== Copine 3 (CPNE3) in Canis lupus ==

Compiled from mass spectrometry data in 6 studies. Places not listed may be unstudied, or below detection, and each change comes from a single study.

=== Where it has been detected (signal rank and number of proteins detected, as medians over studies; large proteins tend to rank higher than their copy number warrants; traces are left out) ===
endothelial colony-forming cells: #580 of 7200 (1 study)
SI-6 cells (Canis lupus familiaris with Influenza A virus): #260 of 1300 (1 study)
mammary tumor: #400 of 2000 (1 study)
MDCK cells (Canis lupus familiaris with Influenza A virus): #340 of 1300 (1 study)

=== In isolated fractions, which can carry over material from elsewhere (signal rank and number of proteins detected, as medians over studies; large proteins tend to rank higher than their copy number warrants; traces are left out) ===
dog uterine stromal cells, extracellular vesicles: #180 of 2200 (1 study)
duodenum, mucus: #680 of 3300 (1 study)
distal colon, mucus: #720 of 3600 (1 study)
jejunum, mucus: #730 of 3500 (1 study)
cecum, mucus: #660 of 2700 (1 study)
proximal colon, mucus: #790 of 3200 (1 study)
ileum, mucus: #850 of 3100 (1 study)

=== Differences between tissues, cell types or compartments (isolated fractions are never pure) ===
SEC fraction 3 vs SEC fraction 4, in pooled cerebrospinal fluid from dogs: 5.6x higher (n=3)